## Sus scrofa A0A173G6H5 (Septin)

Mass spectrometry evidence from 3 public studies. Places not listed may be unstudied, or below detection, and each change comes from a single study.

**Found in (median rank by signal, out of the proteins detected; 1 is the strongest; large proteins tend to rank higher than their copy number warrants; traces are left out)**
• pituitary gland; rank 310 of 6400 (1 study)
• oocytes; rank 820 of 1700 (1 study)

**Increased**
• backfat of Ningxiang barrow pigs; 360 days vs 60 days of age: 1.3-fold (n=3)